== Flap endonuclease 1 (Fen1) in Mus musculus (entries 1 to 174 of 348) ==

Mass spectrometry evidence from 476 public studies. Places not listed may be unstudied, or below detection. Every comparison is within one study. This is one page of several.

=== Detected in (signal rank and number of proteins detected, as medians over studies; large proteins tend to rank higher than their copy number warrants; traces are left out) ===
- bone marrow inflammatory monocytes	no. 290 of 6700 (1 study)
- blood progenitor cells	no. 450 of 8300 (1 study)
- leukemia stem cells	no. 430 of 6100 (2 studies, 430 to 440)
- preCFU-E bone marrow progenitors	no. 370 of 4400 (1 study)
- preMegE bone marrow progenitors	no. 360 of 4200 (1 study)
- MEF cells	no. 400 of 5100 (1 study)
- AML cells	no. 440 of 5600 (1 study)
- bone marrow	no. 460 of 4400 (4 studies, 400 to 750)
- BMA3.1A7 cells	no. 510 of 5500 (1 study)
- lineage-negative bone marrow cells	no. 440 of 4000 (1 study)
- Ba/F3 cells	no. 490 of 4900 (3 studies, 410 to 550)
- CD8+ T cells	no. 570 of 6500 (15 studies, middle half 500 to 790)
- MutuDC cells	no. 570 of 6400 (1 study)
- bone marrow pro/pre-B cells	no. 460 of 4200 (1 study)
- pluripotent stem cells	no. 610 of 7000 (1 study)
- spermatocytes	no. 620 of 7000 (1 study)
- femur	no. 580 of 6200 (1 study)
- RAW264.7 cells (Mus musculus with Streptococcus suis)	no. 400 of 2800 (1 study)
- blood basophils	no. 450 of 3700 (1 study)
- activated splenocytes	no. 540 of 5000 (1 study)
- embryonic cerebral cortex	no. 610 of 6200 (2 studies, 530 to 690)
- bone marrow stromal cells	no. 220 of 800 (1 study)
- marginal zone B cells	no. 560 of 4900 (1 study)
- retinal progenitor cells	no. 550 of 4700 (1 study)
- splenic marginal zone B cells	no. 560 of 4900 (1 study)
- neocortex	no. 580 of 5100 (1 study)
- J774A.1 cells	no. 630 of 5900 (1 study)
- lymph node T cells	no. 690 of 7000 (1 study)
- forearm bone	no. 660 of 6400 (1 study)
- CD4+ T cells	no. 640 of 6100 (9 studies, middle half 630 to 920)
- IMG microglial cells	no. 730 of 7700 (2 studies, 720 to 740)
- AML12 cells	no. 530 of 4100 (3 studies, 390 to 710)
- pancreatic epithelial cells	no. 620 of 5400 (1 study)
- spleen B cells	no. 650 of 5900 (2 studies, 580 to 730)
- thymus	no. 750 of 7800 (3 studies, 470 to 1200)
- RAW264.7 cells	no. 620 of 5300 (3 studies, 400 to 710)
- pelvis	no. 670 of 6100 (1 study)
- head	no. 660 of 5800 (1 study)
- natural killer cells	no. 590 of 4600 (2 studies, 460 to 730)
- preosteoclasts	no. 670 of 5600 (1 study)
- immortalized macrophages	no. 540 of 3400 (2 studies, 440 to 640)
- spermatogonia	no. 710 of 5900 (2 studies, 490 to 930)
- mast cells	no. 750 of 6600 (1 study)
- CGR8 cells	no. 720 of 6000 (1 study)
- anterior presomitic mesoderm	no. 830 of 7500 (1 study)
- T-cell blasts	no. 620 of 4100 (1 study)
- small cell lung cancer cells	no. 740 of 5700 (1 study)
- somites	no. 850 of 7500 (1 study)
- T cells	no. 700 of 5100 (4 studies, 210 to 1000)
- cytotoxic T cells	no. 810 of 6600 (5 studies, 740 to 1400)
- immortalized bone marrow-derived macrophages	no. 660 of 4400 (5 studies, 320 to 700)
- BV-2 cells	no. 780 of 6000 (5 studies, 540 to 1100)
- B cells	no. 780 of 6000 (3 studies, 680 to 1400)
- embryonic stem cells	no. 700 of 4900 (26 studies, middle half 590 to 980)
- posterior presomitic mesoderm	no. 870 of 7400 (1 study)
- lung adenocarcinoma cells	no. 760 of 5500 (1 study)
- bone marrow monocytes	no. 670 of 4100 (1 study)
- γδT17 cells	no. 820 of 6100 (1 study)
- mIMCD-3 cells	no. 750 of 5100 (2 studies, 640 to 870)
- naive CD8+ T cells	no. 730 of 4700 (2 studies, 600 to 860)
- spleen	no. 860 of 6600 (11 studies, middle half 640 to 1100)
- Hoxb8 progenitor cells	no. 740 of 4800 (1 study)
- Hoxb8-FL cells	no. 550 of 2600 (1 study)
- bEnd.3 cells	no. 800 of 5300 (2 studies, 750 to 860)
- KPK cells	no. 670 of 3700 (1 study)
- pre-B cells	no. 630 of 3000 (2 studies, 610 to 650)
- mammary tumor cells	no. 610 of 2800 (2 studies, 440 to 780)
- induced regulatory T cells	no. 720 of 3800 (1 study)
- lung tumor	no. 830 of 5000 (2 studies, 790 to 880)
- macrophages	no. 880 of 5500 (2 studies, 740 to 1000)
- Th2 cells	no. 1000 of 7200 (2 studies, 690 to 1300)
- blood myeloid cells	no. 930 of 6000 (1 study)
- activated T cells	no. 580 of 2300 (1 study)
- lung neutrophils	no. 780 of 4000 (2 studies, 500 to 1100)
- bone marrow neutrophils	no. 760 of 3700 (4 studies, 490 to 880)
- N9 microglia	no. 990 of 6300 (1 study)
- Pfa1 cells	no. 800 of 4100 (1 study)
- gastruloids	no. 900 of 5000 (1 study)
- MIN6 cells	no. 960 of 5600 (2 studies, 490 to 1400)
- CLU177 cells	no. 830 of 4100 (1 study)
- MH22a cells	no. 1000 of 6300 (1 study)
- C2C12 cells	no. 1000 of 6100 (2 studies, 950 to 1100)
- spinal cord neural stem cells	no. 950 of 5400 (1 study)
- NIH-3T3 cells	no. 850 of 4300 (9 studies, middle half 730 to 1100)
- Th17 cells	no. 920 of 4600 (2 studies, 800 to 1000)
- LSK hematopoietic stem and progenitor cells	no. 530 of 1500 (1 study)
- bone marrow-derived macrophages	no. 970 of 5100 (11 studies, middle half 840 to 1300)
- intestinal organoids	no. 930 of 4600 (3 studies, 830 to 1100)
- activated B cells	no. 1200 of 7800 (2 studies, 690 to 1700)
- fetal liver HSPCs	no. 840 of 3800 (1 study)
- cardiac outflow tract	no. 1100 of 6200 (1 study)
- Hoxb8-derived macrophages	no. 1000 of 5100 (2 studies, 810 to 1200)
- hematopoietic progenitor cells	no. 1100 of 6600 (1 study)
- Hepa 1-6 cells	no. 1100 of 6100 (2 studies, 940 to 1200)
- B16-F10 cells	no. 1200 of 7400 (1 study)
- LM3 cells	no. 1100 of 5800 (1 study)
- embryonic fibroblasts	no. 1100 of 5500 (23 studies, middle half 900 to 1600)
- NSC-34 cells	no. 1200 of 6300 (1 study)
- spinal cord macrophages	no. 1400 of 8400 (1 study)
- calvaria	no. 1000 of 4600 (1 study)
- neural retina	no. 1200 of 6200 (2 studies, 1000 to 1400)
- neural stem cells	no. 960 of 4000 (3 studies, 360 to 980)
- LLC cells	no. 1100 of 5500 (1 study)
- glomerulus	no. 1200 of 6100 (3 studies, 1100 to 2800)
- neuroblastoma tumor	no. 1400 of 8200 (2 studies, 1300 to 1500)
- fibroblasts	no. 1200 of 6400 (2 studies, 680 to 1800)
- NCU10K cells	no. 930 of 3600 (1 study)
- cortical projection neurons	no. 610 of 1400 (1 study)
- oocytes	no. 1000 of 3900 (2 studies, 760 to 1300)
- ML-1 cells	no. 1400 of 7000 (1 study)
- Hoxb8-derived neutrophils	no. 1000 of 3900 (1 study)
- kidney medullary cells	no. 1100 of 4200 (1 study)
- peritoneal exudate cells	no. 1200 of 4700 (1 study)
- tail tendon	no. 840 of 2300 (1 study)
- Neuro-2a cells	no. 1000 of 3500 (3 studies, 470 to 1100)
- skin	no. 1300 of 5100 (2 studies, 1000 to 1500)
- rod photoreceptors	no. 580 of 1100 (1 study)
- ileum	no. 1400 of 6100 (1 study)
- blastocyst	no. 1200 of 4400 (3 studies, 1000 to 1500)
- B16 cells	no. 1400 of 5600 (1 study)
- primary myoblasts	no. 1500 of 6000 (1 study)
- muscle stem cells	no. 1500 of 5900 (2 studies, 480 to 2500)
- pancreatic cancer organoids	no. 1400 of 5100 (1 study)
- RIL-175 cells	no. 840 of 1900 (1 study)
- spinal cord stem cell cultures	no. 1400 of 4900 (1 study)
- retina	no. 1300 of 4400 (13 studies, middle half 1200 to 1500)
- GT1-7 cells	no. 1200 of 3700 (1 study)
- Pfa1 embryonic fibroblasts	no. 870 of 1900 (1 study)
- gonadal white adipocytes	no. 1700 of 7600 (1 study)
- forebrain excitatory neurons	no. 1400 of 4700 (1 study)
- pancreatic cancer cells	no. 1700 of 7100 (1 study)
- KP-1 cells	no. 1200 of 3600 (1 study)
- intestinal crypts	no. 1300 of 4100 (1 study)
- hepatoma cells	no. 1900 of 8600 (1 study)
- splenic red pulp macrophages	no. 1700 of 6400 (1 study)
- microglia	no. 1600 of 6000 (9 studies, middle half 1200 to 2100)
- jejunum	no. 1600 of 5400 (3 studies, 640 to 2800)
- spleen T cells	no. 1200 of 3300 (1 study)
- ovary	no. 1800 of 6900 (2 studies, 1000 to 2500)
- pancreas	no. 1800 of 7000 (3 studies, 1800 to 2400)
- splenic CD4+ T cells	no. 880 of 1700 (1 study)
- peritoneal mast cells	no. 1500 of 4700 (1 study)
- MPC3 cells	no. 1100 of 2500 (1 study)
- bone marrow-derived dendritic cells	no. 1200 of 2900 (2 studies, 1100 to 1300)
- naive CD4+ T cells	no. 1400 of 3800 (3 studies, 1100 to 1700)
- intestinal epithelial cells	no. 2000 of 7300 (1 study)
- intestine	no. 2000 of 7600 (3 studies, 1800 to 2300)
- bone marrow-derived dendritic cells (Mus musculus with Murine coronavirus)	no. 1200 of 2600 (1 study)
- Paneth cells	no. 1600 of 4600 (1 study)
- colon crypt stem cells	no. 990 of 1600 (1 study)
- dorsal root ganglion macrophages	no. 1100 of 1900 (1 study)
- lung tumor-derived cells	no. 1100 of 1800 (1 study)
- distal colon	no. 1900 of 6000 (1 study)
- cerebellum	no. 2000 of 6000 (7 studies, 590 to 3000)
- skin fibroblasts	no. 1900 of 5400 (1 study)
- cortical thymic epithelial cells	no. 1400 of 2900 (1 study)
- proximal colon	no. 2000 of 5900 (1 study)
- kidney glomerulus	no. 2400 of 8800 (1 study)
- paw skin	no. 2200 of 6900 (2 studies, 1900 to 2600)
- hematopoietic stem cells	no. 1000 of 1500 (3 studies, 720 to 1600)
- synovial fluid	no. 1200 of 2000 (1 study)
- small intestine epithelium	no. 1800 of 4200 (2 studies, 1500 to 2000)
- cancer-associated fibroblasts	no. 2000 of 5500 (1 study)
- CT26 cells	no. 1200 of 2100 (1 study)
- lung fibroblasts	no. 2300 of 7100 (1 study)
- embryo	no. 2000 of 5400 (2 studies, 760 to 3200)
- round spermatids	no. 2100 of 6100 (2 studies, 2100 to 2200)
- tenocytes	no. 2200 of 6200 (1 study)
- iKras PDAC cells	no. 2000 of 5100 (1 study)
- Paneth cells (Mus musculus with Salmonella enterica)	no. 1900 of 4600 (1 study)
- renal proximal tubule cells	no. 1300 of 2000 (1 study)
- monocytic MDSCs	no. 1200 of 1900 (1 study)
- bone marrow-derived macrophages (Mus musculus with Mycobacterium avium)	no. 1300 of 2100 (1 study)
- forepaw	no. 1700 of 3500 (1 study)